Title: Toxoplasma gondii CS domain-containing protein (TGGT1_321520)

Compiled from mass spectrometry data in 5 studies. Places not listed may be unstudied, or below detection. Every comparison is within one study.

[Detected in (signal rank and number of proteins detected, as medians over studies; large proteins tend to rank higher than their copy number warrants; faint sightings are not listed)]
  cultured cells; no. 660 of 2600 (1 study)
  tachyzoites; no. 1700 of 4400 (3 studies, 470 to 2000)

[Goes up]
  Toxoplasma gondii infection vs uninfected [cultured human cells]: quantified only in infected (n=6)